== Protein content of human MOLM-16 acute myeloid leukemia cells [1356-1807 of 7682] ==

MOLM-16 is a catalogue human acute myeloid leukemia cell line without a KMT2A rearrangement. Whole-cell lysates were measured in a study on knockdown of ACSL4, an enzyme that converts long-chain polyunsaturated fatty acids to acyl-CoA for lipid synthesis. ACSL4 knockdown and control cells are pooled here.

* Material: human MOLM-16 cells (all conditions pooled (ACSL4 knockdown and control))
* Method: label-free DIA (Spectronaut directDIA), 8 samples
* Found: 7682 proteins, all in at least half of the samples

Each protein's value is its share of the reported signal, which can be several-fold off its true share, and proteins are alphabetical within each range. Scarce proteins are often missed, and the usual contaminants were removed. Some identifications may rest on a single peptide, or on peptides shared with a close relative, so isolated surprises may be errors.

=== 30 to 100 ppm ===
* AASDHPPT, L-aminoadipate-semialdehyde dehydrogenase-phosphopantetheinyl transferase
* ABCB1, ATP-dependent translocase ABCB1
* ABCB7, Iron-sulfur clusters transporter ABCB7, mitochondrial
* ABHD10, Palmitoyl-protein thioesterase ABHD10, mitochondrial
* ACAD9, Complex I assembly factor ACAD9, mitochondrial
* ACADSB, Short/branched chain specific acyl-CoA dehydrogenase, mitochondrial
* ACBD3, Golgi resident protein GCP60
* ACOT8, Acyl-coenzyme A thioesterase 8
* ACOT9, Acyl-coenzyme A thioesterase 9, mitochondrial
* ADH6, Alcohol dehydrogenase 6
* ADK, Adenosine kinase
* AGPAT3, 1-acyl-sn-glycerol-3-phosphate acyltransferase gamma
* AHCYL1, S-adenosylhomocysteine hydrolase-like protein 1
* AHNAK, Neuroblast differentiation-associated protein AHNAK
* AIMP1, Aminoacyl tRNA synthase complex-interacting multifunctional protein 1
* AIP, AH receptor-interacting protein
* AKR1B1, Aldo-keto reductase family 1 member B1
* ALAD, Delta-aminolevulinic acid dehydratase
* ALDH16A1, Aldehyde dehydrogenase family 16 member A1
* ALDH5A1, Succinate-semialdehyde dehydrogenase, mitochondrial
* ALDH6A1, Methylmalonate-semialdehyde/malonate-semialdehyde dehydrogenase [acylating], mitochondrial
* ANAPC1, Anaphase-promoting complex subunit 1
* ANK3, Ankyrin-3
* AP3B1, AP-3 complex subunit beta-1
* APMAP, Adipocyte plasma membrane-associated protein
* APOBEC3C, DNA dC->dU-editing enzyme APOBEC-3C
* APOBEC3F, DNA dC->dU-editing enzyme APOBEC-3F
* ARF5, ADP-ribosylation factor 5
* ARF6, ADP-ribosylation factor 6
* ARFGAP2, ADP-ribosylation factor GTPase-activating protein 2
* ARGLU1, Arginine and glutamate-rich protein 1
* ARHGAP4, Rho GTPase-activating protein 4
* ARHGEF6, Rho guanine nucleotide exchange factor 6
* ARL1, ADP-ribosylation factor-like protein 1
* ARL2, ADP-ribosylation factor-like protein 2
* ARL6IP4, ADP-ribosylation factor-like protein 6-interacting protein 4
* ARL8A, ADP-ribosylation factor-like protein 8A
* ARPC5L, Actin-related protein 2/3 complex subunit 5-like protein
* ARR3, Arrestin-C
* ASF1B, Histone chaperone ASF1B
* ASNS, Asparagine synthetase [glutamine-hydrolyzing]
* ATL3, Atlastin-3
* ATP13A1, Endoplasmic reticulum transmembrane helix translocase
* ATP2A3, Sarcoplasmic/endoplasmic reticulum calcium ATPase 3
* ATP6V0D1, V-type proton ATPase subunit d 1
* ATP6V1E1, V-type proton ATPase subunit E 1
* ATXN10, Ataxin-10
* BAZ1B, Tyrosine-protein kinase BAZ1B
* BOLA2, BolA-like protein 2
* BOP1, Ribosome biogenesis protein BOP1
* BYSL, Bystin
* CBFB, Core-binding factor subunit beta
* CBR3, Carbonyl reductase [NADPH] 3
* CCNK, Cyclin-K
* CD2AP, CD2-associated protein
* CDC73, Parafibromin
* CDK10, Cyclin-dependent kinase 10
* CDK4, Cyclin-dependent kinase 4
* CDK5, Cyclin-dependent kinase 5
* CERS2, Ceramide synthase 2
* CFAP20, Cilia- and flagella-associated protein 20
* CHD3, Chromodomain-helicase-DNA-binding protein 3
* CHERP, Calcium homeostasis endoplasmic reticulum protein
* CHLSN, Protein cholesin
* CHM, Rab proteins geranylgeranyltransferase component A 1
* CHTF18, Chromosome transmission fidelity protein 18 homolog
* CIAO1, Probable cytosolic iron-sulfur protein assembly protein CIAO1
* CIRBP, Cold-inducible RNA-binding protein
* CISD1, CDGSH iron-sulfur domain-containing protein 1
* CLP1, Polyribonucleotide 5'-hydroxyl-kinase Clp1
* CMPK2, UMP-CMP kinase 2, mitochondrial
* CNPY2, Protein canopy homolog 2
* COMT, Catechol O-methyltransferase
* CPNE8, Copine-8
* CPPED1, Serine/threonine-protein phosphatase CPPED1
* CPSF3, Cleavage and polyadenylation specificity factor subunit 3
* CPVL, Probable serine carboxypeptidase CPVL
* CSNK2A2, Casein kinase II subunit alpha'
* CSTF3, Cleavage stimulation factor subunit 3
* CTDP1, RNA polymerase II subunit A C-terminal domain phosphatase
* CTPS2, CTP synthase 2
* CTSA, Lysosomal protective protein
* CTSZ, Cathepsin Z
* CUL2, Cullin-2
* CUL4B, Cullin-4B
* CWF19L1, CWF19-like protein 1
* CYP51A1, Lanosterol 14-alpha demethylase
* CYRIB, CYFIP-related Rac1 interactor B
* DAP3, Small ribosomal subunit protein mS29
* DARS2, Aspartate--tRNA ligase, mitochondrial
* DAZAP1, DAZ-associated protein 1
* DCAF7, DDB1- and CUL4-associated factor 7
* DCK, Deoxycytidine kinase
* DCPS, m7GpppX diphosphatase
* DCTN1, Dynactin subunit 1
* DCXR, L-xylulose reductase
* DDX27, Probable ATP-dependent RNA helicase DDX27
* DDX49, Probable ATP-dependent RNA helicase DDX49
* DDX50, ATP-dependent RNA helicase DDX50
* DHX36, ATP-dependent DNA/RNA helicase DHX36
* DIMT1, Dimethyladenosine transferase
* DNAJA3, DnaJ homolog subfamily A member 3, mitochondrial
* DNAJC11, DnaJ homolog subfamily C member 11
* DNAJC2, DnaJ homolog subfamily C member 2
* DNAJC7, DnaJ homolog subfamily C member 7
* DOCK11, Dedicator of cytokinesis protein 11
* DPP9, Dipeptidyl peptidase 9
* DRAP1, Dr1-associated corepressor
* ECHDC1, Ethylmalonyl-CoA decarboxylase
* ECPAS, Proteasome adapter and scaffold protein ECM29
* EDC4, Enhancer of mRNA-decapping protein 4
* EED, Polycomb protein EED
* EHD3, EH domain-containing protein 3
* EIF1AX, Eukaryotic translation initiation factor 1A, X-chromosomal
* EIF2AK2, Interferon-induced, double-stranded RNA-activated protein kinase
* EIF2B1, Translation initiation factor eIF2B subunit alpha
* EIF3M, Eukaryotic translation initiation factor 3 subunit M
* EMC2, ER membrane protein complex subunit 2
* ENSA, Alpha-endosulfine
* EPS15, Epidermal growth factor receptor substrate 15
* ERAP1, Endoplasmic reticulum aminopeptidase 1
* ESYT2, Extended synaptotagmin-2
* EXOC4, Exocyst complex component 4
* EXOSC2, Exosome complex component RRP4
* EXOSC3, Exosome complex component RRP40
* EXOSC6, Exosome complex component MTR3
* EXOSC8, Exosome complex component RRP43
* EXOSC9, Exosome complex component RRP45
* F11R, Junctional adhesion molecule A
* FADS2, Acyl-CoA 6-desaturase
* FAM120A, Constitutive coactivator of PPAR-gamma-like protein 1
* FAM162A, Protein FAM162A
* FAM184B, Protein FAM184B
* FAM98A, Protein FAM98A
* FBXO7, F-box only protein 7
* FDFT1, Squalene synthase
* FIS1, Mitochondrial fission 1 protein
* FLOT2, Flotillin-2
* FUBP3, Far upstream element-binding protein 3
* G3BP2, Ras GTPase-activating protein-binding protein 2
* GABARAPL2, Gamma-aminobutyric acid receptor-associated protein-like 2
* GALK1, Galactokinase
* GALNT2, Polypeptide N-acetylgalactosaminyltransferase 2
* GCA, Grancalcin
* GCLM, Glutamate--cysteine ligase regulatory subunit
* GEMIN5, Gem-associated protein 5
* GFUS, GDP-L-fucose synthase
* GGH, Gamma-glutamyl hydrolase
* GIGYF2, GRB10-interacting GYF protein 2
* GLMN, Glomulin
* GLO1, Lactoylglutathione lyase
* GLUL, Glutamine synthetase
* GMPPB, Mannose-1-phosphate guanylyltransferase catalytic subunit beta
* GMPR, GMP reductase 1
* GNAS, Guanine nucleotide-binding protein G(s) subunit alpha isoforms XLas
* GNS, N-acetylglucosamine-6-sulfatase
* GPN1, GPN-loop GTPase 1
* GPX1, Glutathione peroxidase 1
* GRB10, Growth factor receptor-bound protein 10
* GRHPR, Glyoxylate reductase/hydroxypyruvate reductase
* GRSF1, G-rich sequence factor 1
* GSTM2, Glutathione S-transferase Mu 2
* GTF2B, Transcription initiation factor IIB
* GTPBP4, GTP-binding protein 4
* H2AC20/H2AC18, Histone H2A type 2-C
* HCFC2, Host cell factor 2
* HEATR3, HEAT repeat-containing protein 3
* HENMT1, Small RNA 2'-O-methyltransferase
* HEXA, Beta-hexosaminidase subunit alpha
* HINT1, Adenosine 5'-monophosphoramidase HINT1
* HK2, Hexokinase-2
* HLA-H, Putative HLA class I histocompatibility antigen, alpha chain H
* HMG20A, High mobility group protein 20A
* HMGN2, Non-histone chromosomal protein HMG-17
* HNRNPA0, Heterogeneous nuclear ribonucleoprotein A0
* HSPA14, Heat shock 70 kDa protein 14
* IARS2, Isoleucine--tRNA ligase, mitochondrial
* IDH3G, Isocitrate dehydrogenase [NAD] subunit gamma, mitochondrial
* IGF2BP2, Insulin-like growth factor 2 mRNA-binding protein 2
* IKBIP, Inhibitor of nuclear factor kappa-B kinase-interacting protein
* ILKAP, Integrin-linked kinase-associated serine/threonine phosphatase 2C
* INTS11, Integrator complex subunit 11
* IPO9, Importin-9
* IST1, IST1 homolog
* ITGA2B, Integrin alpha-IIb
* ITGAE, Integrin alpha-E
* ITGB1, Integrin beta-1
* ITPA, Inosine triphosphate pyrophosphatase
* JPT2, Jupiter microtubule associated homolog 2
* KDM1A, Lysine-specific histone demethylase 1A
* KIF2A, Kinesin-like protein KIF2A
* KIF4A, Chromosome-associated kinesin KIF4A
* KIFBP, KIF-binding protein
* KPNA1, Importin subunit alpha-5
* KPNA3, Importin subunit alpha-4
* KRI1, Protein KRI1 homolog
* KRR1, KRR1 small subunit processome component homolog
* KYAT3, Kynurenine--oxoglutarate transaminase 3
* LAS1L, Ribosomal biogenesis protein LAS1L
* LASP1, LIM and SH3 domain protein 1
* LIG1, DNA ligase 1
* LIG3, DNA ligase 3
* LSM12, Protein LSM12
* LSM6, U6 snRNA-associated Sm-like protein LSm6
* LSS, Lanosterol synthase
* LYN, Tyrosine-protein kinase Lyn
* MAGED2, Melanoma-associated antigen D2
* MANF, Mesencephalic astrocyte-derived neurotrophic factor
* MBNL1, Muscleblind-like protein 1
* MEMO1, Protein MEMO1
* MESD, LRP chaperone MESD
* METTL21A, Protein N-lysine methyltransferase METTL21A
* MINPP1, Multiple inositol polyphosphate phosphatase 1
* MOB1A, MOB kinase activator 1A
* MRI1, Methylthioribose-1-phosphate isomerase
* MRPL1, Large ribosomal subunit protein uL1m
* MRPL15, Large ribosomal subunit protein uL15m
* MRPL17, Large ribosomal subunit protein bL17m
* MRPL19, Large ribosomal subunit protein bL19m
* MRPL22, Large ribosomal subunit protein uL22m
* MRPL4, Large ribosomal subunit protein uL4m
* MRPL45, Large ribosomal subunit protein mL45
* MRPL58, Large ribosomal subunit protein mL62
* MRPS22, Small ribosomal subunit protein mS22
* MRPS28, Small ribosomal subunit protein bS1m
* MRPS7, Small ribosomal subunit protein uS7m
* MTA1, Metastasis-associated protein MTA1
* MTA3, Metastasis-associated protein MTA3
* MTMR6, Phosphatidylinositol-3,5-bisphosphate 3-phosphatase MTMR6
* MYG1, MYG1 exonuclease
* NAA10, N-alpha-acetyltransferase 10
* NAA25, N-alpha-acetyltransferase 25, NatB auxiliary subunit
* NACC1, Nucleus accumbens-associated protein 1
* NARS2, Asparaginyl-tRNA synthetase
* NAXE, NAD(P)H-hydrate epimerase
* NCAPD2, Condensin complex subunit 1
* NCAPG, Condensin complex subunit 3
* NCAPH, Condensin complex subunit 2
* NCLN, BOS complex subunit NCLN
* NCSTN, Nicastrin
* NDUFB3, NADH dehydrogenase [ubiquinone] 1 beta subcomplex subunit 3
* NDUFB9, NADH dehydrogenase [ubiquinone] 1 beta subcomplex subunit 9
* NDUFS3, NADH dehydrogenase [ubiquinone] iron-sulfur protein 3, mitochondrial
* NDUFS5, NADH dehydrogenase [ubiquinone] iron-sulfur protein 5
* NELFB, Negative elongation factor B
* NEMF, Ribosome quality control complex subunit NEMF
* NHERF1, Na(+)/H(+) exchange regulatory cofactor NHE-RF1
* NIBAN1, Protein Niban 1
* NMT1, Glycylpeptide N-tetradecanoyltransferase 1
* NOC2L, Nucleolar complex protein 2 homolog
* NOC3L, Nucleolar complex protein 3 homolog
* NOL6, Nucleolar protein 6
* NOMO2, BOS complex subunit NOMO2
* NPC2, NPC intracellular cholesterol transporter 2
* NSDHL, Sterol-4-alpha-carboxylate 3-dehydrogenase, decarboxylating
* NUCKS1, Nuclear ubiquitous casein and cyclin-dependent kinase substrate 1
* NUP133, Nuclear pore complex protein Nup133
* NUP153, Nuclear pore complex protein Nup153
* NUP155, Nuclear pore complex protein Nup155
* NUP160, Nuclear pore complex protein Nup160
* NUP35, Nucleoporin NUP35
* NUP50, Nuclear pore complex protein Nup50
* NUP85, Nuclear pore complex protein Nup85
* NUP88, Nuclear pore complex protein Nup88
* NUP98, Nuclear pore complex protein Nup98-Nup96
* NXF3, Nuclear RNA export factor 3
* OGDH, 2-oxoglutarate dehydrogenase complex component E1
* OSBPL8, Oxysterol-binding protein-related protein 8
* OSTC, Oligosaccharyltransferase complex subunit OSTC
* OXA1L, Mitochondrial inner membrane protein OXA1L
* P3H1, Prolyl 3-hydroxylase 1
* PAAF1, Proteasomal ATPase-associated factor 1
* PACSIN2, Protein kinase C and casein kinase substrate in neurons protein 2
* PAF1, RNA polymerase II-associated factor 1 homolog
* PAFAH1B3, Platelet-activating factor acetylhydrolase IB subunit alpha1
* PAIP1, Polyadenylate-binding protein-interacting protein 1
* PAPOLA, Poly(A) polymerase alpha
* PBDC1, Protein PBDC1
* PCYT1B, Choline-phosphate cytidylyltransferase B
* PDCD6, Programmed cell death protein 6
* PDE12, 2',5'-phosphodiesterase 12
* PDS5B, Sister chromatid cohesion protein PDS5 homolog B
* PHF5A, PHD finger-like domain-containing protein 5A
* PLEC, Plectin
* PLOD1, Procollagen-lysine,2-oxoglutarate 5-dioxygenase 1
* PMPCA, Mitochondrial-processing peptidase subunit alpha
* PMVK, Phosphomevalonate kinase
* PNO1, RNA-binding protein PNO1
* POLDIP2, Polymerase delta-interacting protein 2
* POLDIP3, Polymerase delta-interacting protein 3
* POLR1G, DNA-directed RNA polymerase I subunit RPA34
* POLR2A, DNA-directed RNA polymerase II subunit RPB1
* POLR2K, DNA-directed RNA polymerases I, II, and III subunit RPABC4
* POLR3B, DNA-directed RNA polymerase III subunit RPC2
* PPA2, Inorganic pyrophosphatase 2, mitochondrial
* PPCS, Phosphopantothenate--cysteine ligase
* PPID, Peptidyl-prolyl cis-trans isomerase D
* PPP1R8, Nuclear inhibitor of protein phosphatase 1
* PPP3CA, Protein phosphatase 3 catalytic subunit alpha
* PPP3CB, Serine/threonine-protein phosphatase 2B catalytic subunit beta isoform
* PPP4C, Serine/threonine-protein phosphatase 4 catalytic subunit
* PPP4R3A, Serine/threonine-protein phosphatase 4 regulatory subunit 3A
* PPP5C, Serine/threonine-protein phosphatase 5
* PPP6R1, Serine/threonine-protein phosphatase 6 regulatory subunit 1
* PREP, Prolyl endopeptidase
* PRKAR2A, cAMP-dependent protein kinase type II-alpha regulatory subunit
* PRPF38A, Pre-mRNA-splicing factor 38A
* PRPSAP1, Phosphoribosyl pyrophosphate synthase-associated protein 1
* PRPSAP2, Phosphoribosyl pyrophosphate synthase-associated protein 2
* PSMB5, Proteasome subunit beta type-5
* PSMD14, 26S proteasome non-ATPase regulatory subunit 14
* PSMD9, 26S proteasome non-ATPase regulatory subunit 9
* PSMG2, Proteasome assembly chaperone 2
* PTAR1, Protein prenyltransferase alpha subunit repeat-containing protein 1
* PTCD3, Small ribosomal subunit protein mS39
* PTPN7, Tyrosine-protein phosphatase non-receptor type 7
* QDPR, Dihydropteridine reductase
* RAB3D, Ras-related protein Rab-3D
* RAB3GAP2, Rab3 GTPase-activating protein non-catalytic subunit
* RAD23B, UV excision repair protein RAD23 homolog B
* RAE1, mRNA export factor RAE1
* RBM10, RNA-binding protein 10
* RBM12, RNA-binding protein 12
* RBM15, RNA-binding protein 15
* RBM22, Pre-mRNA-splicing factor RBM22
* RBM26, RNA-binding protein 26
* RCOR3, REST corepressor 3
* RDH11, Retinol dehydrogenase 11
* RDH13, Retinol dehydrogenase 13
* RECQL, ATP-dependent DNA helicase Q1
* RER1, Protein RER1
* REXO2, Oligoribonuclease, mitochondrial
* RFC3, Replication factor C subunit 3
* RFC4, Replication factor C subunit 4
* RHOA, Transforming protein RhoA
* RNASEH2A, Ribonuclease H2 subunit A
* RNASEH2B, Ribonuclease H2 subunit B
* RNMT, mRNA cap guanine-N(7) methyltransferase
* RNPS1, RNA-binding protein with serine-rich domain 1
* RPIA, Ribose-5-phosphate isomerase
* RPRD1B, Regulation of nuclear pre-mRNA domain-containing protein 1B
* RPTOR, Regulatory-associated protein of mTOR
* RRP12, RRP12-like protein
* RSBN1L, Lysine-specific demethylase RSBN1L
* RUFY1, RUN and FYVE domain-containing protein 1
* SBDS, Ribosome maturation protein SBDS
* SBNO1, Protein strawberry notch homolog 1
* SCAF4, SR-related and CTD-associated factor 4
* SCAMP3, Secretory carrier-associated membrane protein 3
* SCLY, Selenocysteine lyase
* SCYL1, N-terminal kinase-like protein
* SCYL2, SCY1-like protein 2
* SEC61G, Protein transport protein Sec61 subunit gamma
* SELENOH, Selenoprotein H
* SF3B4, Splicing factor 3B subunit 4
* SH3GL1, Endophilin-A2
* SKIC8, Superkiller complex protein 8
* SLC25A22, Mitochondrial glutamate carrier 1
* SLC2A3, Solute carrier family 2, facilitated glucose transporter member 3
* SLC3A2, Amino acid transporter heavy chain SLC3A2
* SLC43A3, Equilibrative nucleobase transporter 1
* SLTM, SAFB-like transcription modulator
* SMAP2, Stromal membrane-associated protein 2
* SMARCB1, SWI/SNF-related matrix-associated actin-dependent regulator of chromatin subfamily B member 1
* SMARCC2, SWI/SNF complex subunit SMARCC2
* SMNDC1, Survival of motor neuron-related-splicing factor 30
* SMS, Spermine synthase
* SNRPB2, U2 small nuclear ribonucleoprotein B''
* SNX12, Sorting nexin-12
* SNX2, Sorting nexin-2
* SNX6, Sorting nexin-6
* SPCS3, Signal peptidase complex subunit 3
* SPTAN1, Spectrin alpha chain, non-erythrocytic 1
* SRP9, Signal recognition particle 9 kDa protein
* SRPRA, Signal recognition particle receptor subunit alpha
* SRRM1, Serine/arginine repetitive matrix protein 1
* STAT2, Signal transducer and activator of transcription 2
* STAT5B, Signal transducer and activator of transcription 5B
* STAU1, Double-stranded RNA-binding protein Staufen homolog 1
* STING1, Stimulator of interferon genes protein
* STK25, Serine/threonine-protein kinase 25
* STK31, Serine/threonine-protein kinase 31
* STRIP1, Striatin-interacting protein 1
* STRN, Striatin
* STX7, Syntaxin-7
* SUPT6H, Transcription elongation factor SPT6
* SURF4, Surfeit locus protein 4
* SYNGR2, Synaptogyrin-2
* TAOK3, Serine/threonine-protein kinase TAO3
* TBC1D15, TBC1 domain family member 15
* TBL1XR1, F-box-like/WD repeat-containing protein TBL1XR1
* TCOF1, Treacle protein
* TES, Testin
* THOC6, THO complex subunit 6
* TIPRL, TIP41-like protein
* TKFC, Triokinase/FMN cyclase
* TM9SF2, Transmembrane 9 superfamily member 2
* TM9SF3, Transmembrane 9 superfamily member 3
* TMEM160, Transmembrane protein 160
* TMEM205, Transmembrane protein 205
* TMT1A, Thiol S-methyltransferase TMT1A
* TNPO3, Transportin-3
* TOMM34, Mitochondrial import receptor subunit TOM34
* TP53BP1, TP53-binding protein 1
* TPRKB, EKC/KEOPS complex subunit TPRKB
* TRAPPC1, Trafficking protein particle complex subunit 1
* TRAPPC4, Trafficking protein particle complex subunit 4
* TRAPPC5, Trafficking protein particle complex subunit 5
* TREMBL:Q1RMK2, (Bos taurus) IGHM protein
* TRIM25, E3 ubiquitin/ISG15 ligase TRIM25
* TRIM33, E3 ubiquitin-protein ligase TRIM33
* TRIP12, E3 ubiquitin-protein ligase TRIP12
* TSFM, Elongation factor Ts, mitochondrial
* TSR1, Pre-rRNA-processing protein TSR1 homolog
* TST, Thiosulfate sulfurtransferase
* TTN, Titin
* TUBA1C, Tubulin alpha-1C chain
* TXLNA, Alpha-taxilin
* TYK2, Non-receptor tyrosine-protein kinase TYK2
* TYMS, Thymidylate synthase
* UBA6, Ubiquitin-like modifier-activating enzyme 6
* UBE2E2, Ubiquitin-conjugating enzyme E2 E2
* UBE2I, SUMO-conjugating enzyme UBC9
* UBE3A, Ubiquitin-protein ligase E3A
* UBLCP1, Ubiquitin-like domain-containing CTD phosphatase 1
* UBXN4, UBX domain-containing protein 4
* UCHL5, Ubiquitin carboxyl-terminal hydrolase isozyme L5
* UCK2, Uridine-cytidine kinase 2
* UFC1, Ubiquitin-fold modifier-conjugating enzyme 1
* UFD1, Ubiquitin recognition factor in ER-associated degradation protein 1
* UHRF1, E3 ubiquitin-protein ligase UHRF1
* UNC45A, Protein unc-45 homolog A
* UQCRQ, Cytochrome b-c1 complex subunit 8
* USP10, Ubiquitin carboxyl-terminal hydrolase 10
* USP24, Ubiquitin carboxyl-terminal hydrolase 24
* USP39, Ubiquitin carboxyl-terminal hydrolase 39
* VBP1, Prefoldin subunit 3
* VPS13C, Intermembrane lipid transfer protein VPS13C
* VPS26A, Vacuolar protein sorting-associated protein 26A
* VPS26B, Vacuolar protein sorting-associated protein 26B
* VPS53, Vacuolar protein sorting-associated protein 53 homolog
* WASF2, Actin-binding protein WASF2
* WDR44, WD repeat-containing protein 44
* WDR82, WD repeat-containing protein 82
* WIPF1, WAS/WASL-interacting protein family member 1
* XRCC1, DNA repair protein XRCC1
* YTHDF3, YTH domain-containing family protein 3
* ZC3H11A, Zinc finger CCCH domain-containing protein 11A
* ZC3HAV1L, Zinc finger CCCH-type antiviral protein 1-like
* ZMPSTE24, CAAX prenyl protease 1 homolog
* ZNF326, DBIRD complex subunit ZNF326
* ZRANB2, Zinc finger Ran-binding domain-containing protein 2